COPZ1 (Coatomer subunit zeta), Canis lupus [A0A5F4CUN7]

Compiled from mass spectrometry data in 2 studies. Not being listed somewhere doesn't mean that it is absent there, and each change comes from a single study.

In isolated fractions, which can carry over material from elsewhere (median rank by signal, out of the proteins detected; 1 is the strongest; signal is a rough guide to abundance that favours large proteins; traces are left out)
jejunum, mucus: rank 580 of 3500 (1 study)
ileum, mucus: rank 720 of 3100 (1 study)
proximal colon, mucus: rank 720 of 3200 (1 study)
duodenum, mucus: rank 770 of 3300 (1 study)
distal colon, mucus: rank 820 of 3600 (1 study)

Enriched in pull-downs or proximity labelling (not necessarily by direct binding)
Pals1-APEX2-EGFP (0 min) vs NES-APEX2 control [streptavidin pull-downs of APEX2 proximity-labelled proteins from MDCK-II cells]: 2.3x (n=4)